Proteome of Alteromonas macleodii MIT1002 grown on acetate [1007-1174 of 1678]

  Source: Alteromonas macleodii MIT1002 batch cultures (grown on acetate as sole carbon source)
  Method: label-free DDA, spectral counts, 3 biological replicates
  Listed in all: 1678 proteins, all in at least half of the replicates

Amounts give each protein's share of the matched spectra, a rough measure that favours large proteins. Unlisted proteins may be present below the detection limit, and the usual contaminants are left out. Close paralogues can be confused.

{"rank": 1007, "gene or accession": "VTP55307.1", "protein name": "SIR2-like domain-containing protein", "share (%)": 0.017, "detected in": "3/3"}
{"rank": 1008, "gene or accession": "VTP55919.1", "protein name": "TonB family C-terminal domain-containing protein", "share (%)": 0.017, "detected in": "3/3"}
{"rank": 1009, "gene or accession": "VTP50300.1", "protein name": "hypothetical protein MIT1002_00310", "share (%)": 0.017, "detected in": "3/3"}
{"rank": 1010, "gene or accession": "VTP54100.1", "protein name": "Exodeoxyribonuclease VII large subunit", "share (%)": 0.017, "detected in": "3/3"}
{"rank": 1011, "gene or accession": "VTP55395.1", "protein name": "PH domain-containing protein", "share (%)": 0.016, "detected in": "3/3"}
{"rank": 1012, "gene or accession": "VTP51038.1", "protein name": "protein of unknown function (DUF4915)", "share (%)": 0.016, "detected in": "3/3"}
{"rank": 1013, "gene or accession": "VTP50555.1", "protein name": "soluble lytic murein transglycosylase", "share (%)": 0.016, "detected in": "3/3"}
{"rank": 1014, "gene or accession": "VTP52874.1", "protein name": "hypothetical protein MIT1002_02133", "share (%)": 0.016, "detected in": "3/3"}
{"rank": 1015, "gene or accession": "VTP51594.1", "protein name": "acetate kinase", "share (%)": 0.016, "detected in": "3/3"}
{"rank": 1016, "gene or accession": "VTP52456.1", "protein name": "cell division protein ZipA", "share (%)": 0.016, "detected in": "3/3"}
{"rank": 1017, "gene or accession": "VTP54267.1", "protein name": "Sulfotransferase domain-containing protein", "share (%)": 0.016, "detected in": "3/3"}
{"rank": 1018, "gene or accession": "VTP52458.1", "protein name": "DNA ligase (NAD+)", "share (%)": 0.016, "detected in": "3/3"}
{"rank": 1019, "gene or accession": "VTP50572.1", "protein name": "R subunit", "share (%)": 0.016, "detected in": "3/3"}
{"rank": 1020, "gene or accession": "VTP52610.1", "protein name": "3-oxoacid CoA-transferase subunit B", "share (%)": 0.016, "detected in": "3/3"}
{"rank": 1021, "gene or accession": "VTP54247.1", "protein name": "asparagine synthase (glutamine-hydrolysing)", "share (%)": 0.016, "detected in": "3/3"}
{"rank": 1022, "gene or accession": "VTP50933.1", "protein name": "sodium transport system permease protein", "share (%)": 0.016, "detected in": "3/3"}
{"rank": 1023, "gene or accession": "VTP52528.1", "protein name": "Glycosidase", "share (%)": 0.016, "detected in": "3/3"}
{"rank": 1024, "gene or accession": "VTP54398.1", "protein name": "lactoylglutathione lyase", "share (%)": 0.016, "detected in": "3/3"}
{"rank": 1025, "gene or accession": "VTP56464.1", "protein name": "type II secretion system protein G (GspG)", "share (%)": 0.016, "detected in": "3/3"}
{"rank": 1026, "gene or accession": "VTP55163.1", "protein name": "methyl-accepting chemotaxis sensory transducer with Pas/Pac sensor", "share (%)": 0.016, "detected in": "3/3"}
{"rank": 1027, "gene or accession": "VTP52800.1", "protein name": "2-hydroxymuconate semialdehyde hydrolase", "share (%)": 0.016, "detected in": "3/3"}
{"rank": 1028, "gene or accession": "VTP51883.1", "protein name": "colanic acid/amylovoran biosynthesis protein", "share (%)": 0.016, "detected in": "3/3"}
{"rank": 1029, "gene or accession": "VTP56344.1", "protein name": "TonB-dependent receptor", "share (%)": 0.016, "detected in": "3/3"}
{"rank": 1030, "gene or accession": "VTP51484.1", "protein name": "8-dihydroneopterin triphosphate epimerase", "share (%)": 0.016, "detected in": "3/3"}
{"rank": 1031, "gene or accession": "VTP52802.1", "protein name": "2-oxopent-4-enoate/cis-2-oxohex-4-enoate hydratase", "share (%)": 0.016, "detected in": "3/3"}
{"rank": 1032, "gene or accession": "VTP51540.1", "protein name": "Fatty acid cis/trans isomerase (CTI)", "share (%)": 0.016, "detected in": "3/3"}
{"rank": 1033, "gene or accession": "VTP51258.1", "protein name": "", "share (%)": 0.016, "detected in": "3/3"}
{"rank": 1034, "gene or accession": "VTP51196.1", "protein name": "[LSU ribosomal protein L3P]-glutamine N5-methyltransferase", "share (%)": 0.016, "detected in": "3/3"}
{"rank": 1035, "gene or accession": "VTP51109.1", "protein name": "cationic peptide transport system ATP-binding protein", "share (%)": 0.016, "detected in": "3/3"}
{"rank": 1036, "gene or accession": "VTP51706.1", "protein name": "succinylglutamate desuccinylase", "share (%)": 0.016, "detected in": "3/3"}
{"rank": 1037, "gene or accession": "VTP51053.1", "protein name": "6-dehydratase", "share (%)": 0.015, "detected in": "3/3"}
{"rank": 1038, "gene or accession": "VTP50451.1", "protein name": "N-acetylglutamate synthase", "share (%)": 0.015, "detected in": "3/3"}
{"rank": 1039, "gene or accession": "VTP51237.1", "protein name": "", "share (%)": 0.015, "detected in": "3/3"}
{"rank": 1040, "gene or accession": "VTP50275.1", "protein name": "Cupredoxin-like domain-containing protein", "share (%)": 0.015, "detected in": "3/3"}
{"rank": 1041, "gene or accession": "VTP54553.1", "protein name": "nicotinate-nucleotide pyrophosphorylase [carboxylating]", "share (%)": 0.015, "detected in": "3/3"}
{"rank": 1042, "gene or accession": "VTP52780.1", "protein name": "Fis family", "share (%)": 0.015, "detected in": "3/3"}
{"rank": 1043, "gene or accession": "VTP50633.1", "protein name": "Signal transduction histidine kinase", "share (%)": 0.015, "detected in": "3/3"}
{"rank": 1044, "gene or accession": "VTP50236.1", "protein name": "OmpR family", "share (%)": 0.015, "detected in": "3/3"}
{"rank": 1045, "gene or accession": "VTP55161.1", "protein name": "NarL family", "share (%)": 0.015, "detected in": "2/3"}
{"rank": 1046, "gene or accession": "VTP51696.1", "protein name": "negative regulator of replication initiation SeqA", "share (%)": 0.015, "detected in": "3/3"}
{"rank": 1047, "gene or accession": "VTP51578.1", "protein name": "dihydrodipicolinate reductase", "share (%)": 0.015, "detected in": "3/3"}
{"rank": 1048, "gene or accession": "VTP52280.1", "protein name": "ATP-dependent Clp protease ATP-binding subunit ClpA", "share (%)": 0.015, "detected in": "3/3"}
{"rank": 1049, "gene or accession": "VTP55634.1", "protein name": "Sulfotransferase family protein", "share (%)": 0.015, "detected in": "3/3"}
{"rank": 1050, "gene or accession": "VTP51904.1", "protein name": "integration host factor subunit alpha", "share (%)": 0.015, "detected in": "3/3"}
{"rank": 1051, "gene or accession": "VTP54859.1", "protein name": "azurin", "share (%)": 0.015, "detected in": "3/3"}
{"rank": 1052, "gene or accession": "VTP51346.1", "protein name": "Cell division and transport-associated protein TolR", "share (%)": 0.015, "detected in": "3/3"}
{"rank": 1053, "gene or accession": "VTP51247.1", "protein name": "Ca-activated chloride channel family protein", "share (%)": 0.015, "detected in": "3/3"}
{"rank": 1054, "gene or accession": "VTP50380.1", "protein name": "3-deoxy-D-manno-octulosonic-acid transferase", "share (%)": 0.015, "detected in": "3/3"}
{"rank": 1055, "gene or accession": "VTP51454.1", "protein name": "ATP-binding cassette", "share (%)": 0.015, "detected in": "3/3"}
{"rank": 1056, "gene or accession": "VTP50410.1", "protein name": "MFP subunit", "share (%)": 0.015, "detected in": "3/3"}
{"rank": 1057, "gene or accession": "VTP50704.1", "protein name": "Ribulose-5-phosphate 4-epimerase/Fuculose-1-phosphate aldolase", "share (%)": 0.015, "detected in": "3/3"}
{"rank": 1058, "gene or accession": "VTP52338.1", "protein name": "RNA-binding protein", "share (%)": 0.015, "detected in": "3/3"}
{"rank": 1059, "gene or accession": "VTP50426.1", "protein name": "ribulose-5-phosphate 3-epimerase", "share (%)": 0.015, "detected in": "3/3"}
{"rank": 1060, "gene or accession": "VTP50808.1", "protein name": "lipopolysaccharide export system protein LptC", "share (%)": 0.015, "detected in": "3/3"}
{"rank": 1061, "gene or accession": "VTP53103.1", "protein name": "BAAT / Acyl-CoA thioester hydrolase C terminal", "share (%)": 0.015, "detected in": "3/3"}
{"rank": 1062, "gene or accession": "VTP51086.1", "protein name": "homoserine O-succinyltransferase", "share (%)": 0.015, "detected in": "3/3"}
{"rank": 1063, "gene or accession": "VTP50185.1", "protein name": "alpha-galactosidase", "share (%)": 0.015, "detected in": "3/3"}
{"rank": 1064, "gene or accession": "VTP54233.1", "protein name": "PEP-CTERM/EpsH1 system associated", "share (%)": 0.015, "detected in": "3/3"}
{"rank": 1065, "gene or accession": "VTP50978.1", "protein name": "methionine aminopeptidase", "share (%)": 0.014, "detected in": "3/3"}
{"rank": 1066, "gene or accession": "VTP51898.1", "protein name": "Methyltransferase domain-containing protein", "share (%)": 0.014, "detected in": "3/3"}
{"rank": 1067, "gene or accession": "VTP51235.1", "protein name": "Di- and tricarboxylate transporter", "share (%)": 0.014, "detected in": "3/3"}
{"rank": 1068, "gene or accession": "VTP54604.1", "protein name": "MraZ protein", "share (%)": 0.014, "detected in": "3/3"}
{"rank": 1069, "gene or accession": "VTP53996.1", "protein name": "L-aspartate oxidase", "share (%)": 0.014, "detected in": "3/3"}
{"rank": 1070, "gene or accession": "VTP54026.1", "protein name": "type IV pilus assembly protein PilY1", "share (%)": 0.014, "detected in": "3/3"}
{"rank": 1071, "gene or accession": "VTP51478.1", "protein name": "putative ABC transport system ATP-binding protein", "share (%)": 0.014, "detected in": "3/3"}
{"rank": 1072, "gene or accession": "VTP51608.1", "protein name": "tRNA-i(6)A37 thiotransferase enzyme MiaB", "share (%)": 0.014, "detected in": "2/3"}
{"rank": 1073, "gene or accession": "VTP53799.1", "protein name": "hypothetical protein MIT1002_02615", "share (%)": 0.014, "detected in": "3/3"}
{"rank": 1074, "gene or accession": "VTP52866.1", "protein name": "cytochrome c oxidase cbb3-type subunit 1", "share (%)": 0.014, "detected in": "3/3"}
{"rank": 1075, "gene or accession": "VTP51115.1", "protein name": "phage shock protein B", "share (%)": 0.014, "detected in": "3/3"}
{"rank": 1076, "gene or accession": "VTP51215.1", "protein name": "cold-shock DNA-binding protein family", "share (%)": 0.014, "detected in": "3/3"}
{"rank": 1077, "gene or accession": "VTP50404.1", "protein name": "gamma-glutamyltransferase 2. Threonine peptidase. MEROPS family T03", "share (%)": 0.014, "detected in": "3/3"}
{"rank": 1078, "gene or accession": "VTP53401.1", "protein name": "glucokinase", "share (%)": 0.014, "detected in": "3/3"}
{"rank": 1079, "gene or accession": "VTP51558.1", "protein name": "hypothetical protein MIT1002_01455", "share (%)": 0.014, "detected in": "3/3"}
{"rank": 1080, "gene or accession": "VTP56166.1", "protein name": "GntR family", "share (%)": 0.014, "detected in": "3/3"}
{"rank": 1081, "gene or accession": "VTP53949.1", "protein name": "NusB antitermination factor", "share (%)": 0.014, "detected in": "3/3"}
{"rank": 1082, "gene or accession": "VTP52516.1", "protein name": "tryptophan halogenase", "share (%)": 0.014, "detected in": "3/3"}
{"rank": 1083, "gene or accession": "VTP52472.1", "protein name": "NAD(P)-dependent dehydrogenase", "share (%)": 0.014, "detected in": "3/3"}
{"rank": 1084, "gene or accession": "VTP54291.1", "protein name": "type II secretion system protein A", "share (%)": 0.014, "detected in": "3/3"}
{"rank": 1085, "gene or accession": "VTP51079.1", "protein name": "", "share (%)": 0.014, "detected in": "3/3"}
{"rank": 1086, "gene or accession": "VTP54622.1", "protein name": "Glutaredoxin-family domain-containing protein", "share (%)": 0.014, "detected in": "3/3"}
{"rank": 1087, "gene or accession": "VTP52476.1", "protein name": "SSU ribosomal protein S12P methylthiotransferase", "share (%)": 0.014, "detected in": "3/3"}
{"rank": 1088, "gene or accession": "VTP54587.1", "protein name": "UDP-N-acetylglucosamine-N-acetylmuramylpentapeptide N-acetylglucosamine transferase", "share (%)": 0.014, "detected in": "3/3"}
{"rank": 1089, "gene or accession": "VTP55901.1", "protein name": "glutamate decarboxylase", "share (%)": 0.014, "detected in": "3/3"}
{"rank": 1090, "gene or accession": "VTP51065.1", "protein name": "flagellar FliL protein", "share (%)": 0.014, "detected in": "3/3"}
{"rank": 1091, "gene or accession": "VTP50855.1", "protein name": "PiT family", "share (%)": 0.014, "detected in": "3/3"}
{"rank": 1092, "gene or accession": "VTP56518.1", "protein name": "WD-40 repeat-containing protein", "share (%)": 0.014, "detected in": "3/3"}
{"rank": 1093, "gene or accession": "VTP52450.1", "protein name": "hypothetical protein MIT1002_01920", "share (%)": 0.014, "detected in": "3/3"}
{"rank": 1094, "gene or accession": "VTP51656.1", "protein name": "glutamyl-tRNA reductase", "share (%)": 0.014, "detected in": "3/3"}
{"rank": 1095, "gene or accession": "VTP55143.1", "protein name": "hypothetical protein MIT1002_03314", "share (%)": 0.014, "detected in": "3/3"}
{"rank": 1096, "gene or accession": "VTP52028.1", "protein name": "Ig-like domain (group 1)", "share (%)": 0.014, "detected in": "3/3"}
{"rank": 1097, "gene or accession": "VTP50328.1", "protein name": "copper resistance protein B", "share (%)": 0.014, "detected in": "3/3"}
{"rank": 1098, "gene or accession": "VTP56246.1", "protein name": "hypothetical protein MIT1002_03870", "share (%)": 0.014, "detected in": "3/3"}
{"rank": 1099, "gene or accession": "VTP53901.1", "protein name": "D-lactate dehydrogenase", "share (%)": 0.013, "detected in": "3/3"}
{"rank": 1100, "gene or accession": "VTP54921.1", "protein name": "RDD family protein", "share (%)": 0.013, "detected in": "3/3"}
{"rank": 1101, "gene or accession": "VTP53313.1", "protein name": "DNA helicase/exodeoxyribonuclease V", "share (%)": 0.013, "detected in": "3/3"}
{"rank": 1102, "gene or accession": "VTP51981.1", "protein name": "Exodeoxyribonuclease I subunit C", "share (%)": 0.013, "detected in": "3/3"}
{"rank": 1103, "gene or accession": "VTP50441.1", "protein name": "protein of unknown function (DUF4382)", "share (%)": 0.013, "detected in": "3/3"}
{"rank": 1104, "gene or accession": "VTP51610.1", "protein name": "2-octaprenyl-3-methyl-6-methoxy-1", "share (%)": 0.013, "detected in": "3/3"}
{"rank": 1105, "gene or accession": "VTP52380.1", "protein name": "glutamate-5-semialdehyde dehydrogenase", "share (%)": 0.013, "detected in": "2/3"}
{"rank": 1106, "gene or accession": "VTP53253.1", "protein name": "molybdenum cofactor biosynthesis protein B", "share (%)": 0.013, "detected in": "3/3"}
{"rank": 1107, "gene or accession": "VTP50098.1", "protein name": "DNA-directed RNA polymerase subunit omega", "share (%)": 0.013, "detected in": "3/3"}
{"rank": 1108, "gene or accession": "VTP53635.1", "protein name": "DedD protein", "share (%)": 0.013, "detected in": "3/3"}
{"rank": 1109, "gene or accession": "VTP55054.1", "protein name": "Protein of unknown function (DUF1439)", "share (%)": 0.013, "detected in": "3/3"}
{"rank": 1110, "gene or accession": "VTP52160.1", "protein name": "ribosome-binding factor A", "share (%)": 0.013, "detected in": "3/3"}
{"rank": 1111, "gene or accession": "VTP50570.1", "protein name": "S subunit", "share (%)": 0.013, "detected in": "3/3"}
{"rank": 1112, "gene or accession": "VTP51817.1", "protein name": "gamma-glutamyltranspeptidase / glutathione hydrolase", "share (%)": 0.013, "detected in": "3/3"}
{"rank": 1113, "gene or accession": "VTP52096.1", "protein name": "UPF0755 protein", "share (%)": 0.013, "detected in": "3/3"}
{"rank": 1114, "gene or accession": "VTP50848.1", "protein name": "Ppx/GppA phosphatase", "share (%)": 0.013, "detected in": "3/3"}
{"rank": 1115, "gene or accession": "VTP52796.1", "protein name": "3-dioxygenase", "share (%)": 0.013, "detected in": "3/3"}
{"rank": 1116, "gene or accession": "VTP56148.1", "protein name": "putative ABC transport system permease protein", "share (%)": 0.013, "detected in": "3/3"}
{"rank": 1117, "gene or accession": "VTP55335.1", "protein name": "diguanylate cyclase (GGDEF) domain-containing protein", "share (%)": 0.013, "detected in": "3/3"}
{"rank": 1118, "gene or accession": "VTP55950.1", "protein name": "Protein of unknown function (DUF3450)", "share (%)": 0.013, "detected in": "3/3"}
{"rank": 1119, "gene or accession": "VTP50736.1", "protein name": "outer membrane transport energization protein ExbB", "share (%)": 0.013, "detected in": "3/3"}
{"rank": 1120, "gene or accession": "VTP53759.1", "protein name": "EAL domain", "share (%)": 0.013, "detected in": "3/3"}
{"rank": 1121, "gene or accession": "VTP51114.1", "protein name": "phage shock protein A (PspA) family protein", "share (%)": 0.013, "detected in": "3/3"}
{"rank": 1122, "gene or accession": "VTP50929.1", "protein name": "DNA mismatch repair protein MutS", "share (%)": 0.013, "detected in": "3/3"}
{"rank": 1123, "gene or accession": "VTP50358.1", "protein name": "Choline dehydrogenase", "share (%)": 0.013, "detected in": "3/3"}
{"rank": 1124, "gene or accession": "VTP53715.1", "protein name": "Protein of unknown function (DUF445)", "share (%)": 0.013, "detected in": "3/3"}
{"rank": 1125, "gene or accession": "VTP51368.1", "protein name": "hypothetical protein MIT1002_01351", "share (%)": 0.013, "detected in": "3/3"}
{"rank": 1126, "gene or accession": "VTP56490.1", "protein name": "ADP-ribose diphosphatase", "share (%)": 0.013, "detected in": "3/3"}
{"rank": 1127, "gene or accession": "VTP50805.1", "protein name": "RNA polymerase", "share (%)": 0.013, "detected in": "3/3"}
{"rank": 1128, "gene or accession": "VTP54594.1", "protein name": "UDP-N-acetylmuramoyl-tripeptide--D-alanyl-D-alanine ligase", "share (%)": 0.013, "detected in": "3/3"}
{"rank": 1129, "gene or accession": "VTP56116.1", "protein name": "Putative adhesin", "share (%)": 0.013, "detected in": "3/3"}
{"rank": 1130, "gene or accession": "VTP55491.1", "protein name": "ArgR family", "share (%)": 0.013, "detected in": "3/3"}
{"rank": 1131, "gene or accession": "VTP50329.1", "protein name": "CopA family", "share (%)": 0.013, "detected in": "3/3"}
{"rank": 1132, "gene or accession": "VTP55608.1", "protein name": "dTDP-4-dehydrorhamnose reductase", "share (%)": 0.013, "detected in": "2/3"}
{"rank": 1133, "gene or accession": "VTP53425.1", "protein name": "hypothetical protein MIT1002_02416", "share (%)": 0.012, "detected in": "3/3"}
{"rank": 1134, "gene or accession": "VTP52468.1", "protein name": "hypothetical protein MIT1002_01929", "share (%)": 0.012, "detected in": "3/3"}
{"rank": 1135, "gene or accession": "VTP52662.1", "protein name": "NhaC family", "share (%)": 0.012, "detected in": "3/3"}
{"rank": 1136, "gene or accession": "VTP53955.1", "protein name": "riboflavin synthase alpha chain", "share (%)": 0.012, "detected in": "3/3"}
{"rank": 1137, "gene or accession": "VTP55249.1", "protein name": "Delta-9 acyl-phospholipid desaturase", "share (%)": 0.012, "detected in": "3/3"}
{"rank": 1138, "gene or accession": "VTP53047.1", "protein name": "tRNA (mo5U34)-methyltransferase", "share (%)": 0.012, "detected in": "3/3"}
{"rank": 1139, "gene or accession": "VTP52048.1", "protein name": "oxidoreductase alpha (molybdopterin) subunit", "share (%)": 0.012, "detected in": "3/3"}
{"rank": 1140, "gene or accession": "VTP55261.1", "protein name": "phosphoadenylylsulfate reductase (thioredoxin)", "share (%)": 0.012, "detected in": "3/3"}
{"rank": 1141, "gene or accession": "VTP53973.1", "protein name": "phosphoserine phosphatase", "share (%)": 0.012, "detected in": "3/3"}
{"rank": 1142, "gene or accession": "VTP53035.1", "protein name": "formyltetrahydrofolate-dependent phosphoribosylglycinamide formyltransferase", "share (%)": 0.012, "detected in": "3/3"}
{"rank": 1143, "gene or accession": "VTP50734.1", "protein name": "TonB-dependent receptor", "share (%)": 0.012, "detected in": "3/3"}
{"rank": 1144, "gene or accession": "VTP50549.1", "protein name": "hypothetical protein MIT1002_00569", "share (%)": 0.012, "detected in": "3/3"}
{"rank": 1145, "gene or accession": "VTP50513.1", "protein name": "Selenocysteine lyase/Cysteine desulfurase", "share (%)": 0.012, "detected in": "3/3"}
{"rank": 1146, "gene or accession": "VTP50304.1", "protein name": "cobalt-zinc-cadmium efflux system", "share (%)": 0.012, "detected in": "3/3"}
{"rank": 1147, "gene or accession": "VTP51542.1", "protein name": "Alcohol dehydrogenase", "share (%)": 0.012, "detected in": "3/3"}
{"rank": 1148, "gene or accession": "VTP52300.1", "protein name": "L-asparaginase", "share (%)": 0.012, "detected in": "3/3"}
{"rank": 1149, "gene or accession": "VTP58128.1", "protein name": "CheW-like domain-containing protein", "share (%)": 0.012, "detected in": "3/3"}
{"rank": 1150, "gene or accession": "VTP52178.1", "protein name": "hypothetical protein MIT1002_01782", "share (%)": 0.012, "detected in": "3/3"}
{"rank": 1151, "gene or accession": "VTP52590.1", "protein name": "LytTR family", "share (%)": 0.012, "detected in": "3/3"}
{"rank": 1152, "gene or accession": "VTP54513.1", "protein name": "ribokinase", "share (%)": 0.012, "detected in": "3/3"}
{"rank": 1153, "gene or accession": "VTP58121.1", "protein name": "Signal transduction histidine kinase", "share (%)": 0.012, "detected in": "3/3"}
{"rank": 1154, "gene or accession": "VTP50809.1", "protein name": "3-deoxy-D-manno-octulosonate 8-phosphate phosphatase (KDO 8-P phosphatase)", "share (%)": 0.012, "detected in": "3/3"}
{"rank": 1155, "gene or accession": "VTP54010.1", "protein name": "NH(3)-dependent NAD(+) synthetase", "share (%)": 0.012, "detected in": "3/3"}
{"rank": 1156, "gene or accession": "VTP53165.1", "protein name": "electron transfer flavoprotein alpha subunit apoprotein", "share (%)": 0.012, "detected in": "3/3"}
{"rank": 1157, "gene or accession": "VTP51932.1", "protein name": "Exodeoxyribonuclease III", "share (%)": 0.012, "detected in": "3/3"}
{"rank": 1158, "gene or accession": "VTP54108.1", "protein name": "GTP-binding protein", "share (%)": 0.012, "detected in": "3/3"}
{"rank": 1159, "gene or accession": "VTP55873.1", "protein name": "signal recognition particle-docking protein FtsY", "share (%)": 0.012, "detected in": "3/3"}
{"rank": 1160, "gene or accession": "VTP51011.1", "protein name": "response regulator receiver modulated CheW protein", "share (%)": 0.012, "detected in": "3/3"}
{"rank": 1161, "gene or accession": "VTP50332.1", "protein name": "protein of unknown function (DUF305)", "share (%)": 0.012, "detected in": "3/3"}
{"rank": 1162, "gene or accession": "VTP50144.1", "protein name": "ATP-dependent DNA helicase UvrD", "share (%)": 0.012, "detected in": "2/3"}
{"rank": 1163, "gene or accession": "VTP51278.1", "protein name": "Lysophospholipase", "share (%)": 0.011, "detected in": "3/3"}
{"rank": 1164, "gene or accession": "VTP54937.1", "protein name": "hypothetical protein MIT1002_03209", "share (%)": 0.011, "detected in": "3/3"}
{"rank": 1165, "gene or accession": "VTP51016.1", "protein name": "flagellar hook protein FlgE", "share (%)": 0.011, "detected in": "3/3"}
{"rank": 1166, "gene or accession": "VTP50136.1", "protein name": "PAS domain S-box-containing protein/diguanylate cyclase (GGDEF) domain-containing protein", "share (%)": 0.011, "detected in": "3/3"}
{"rank": 1167, "gene or accession": "VTP56599.1", "protein name": "Dipeptidyl aminopeptidase/acylaminoacyl peptidase", "share (%)": 0.011, "detected in": "3/3"}
{"rank": 1168, "gene or accession": "VTP51922.1", "protein name": "PilZ domain-containing protein", "share (%)": 0.011, "detected in": "3/3"}
{"rank": 1169, "gene or accession": "VTP53935.1", "protein name": "chemotaxis protein MotB", "share (%)": 0.011, "detected in": "3/3"}
{"rank": 1170, "gene or accession": "VTP56380.1", "protein name": "UPF0716 protein FxsA", "share (%)": 0.011, "detected in": "3/3"}
{"rank": 1171, "gene or accession": "VTP53351.1", "protein name": "response regulator receiver protein", "share (%)": 0.011, "detected in": "3/3"}
{"rank": 1172, "gene or accession": "VTP54133.1", "protein name": "cysteine desulfurase", "share (%)": 0.011, "detected in": "3/3"}
{"rank": 1173, "gene or accession": "VTP52336.1", "protein name": "NAD(P)-dependent dehydrogenase", "share (%)": 0.011, "detected in": "3/3"}
{"rank": 1174, "gene or accession": "VTP52184.1", "protein name": "alkyl hydroperoxide reductase subunit F", "share (%)": 0.011, "detected in": "3/3"}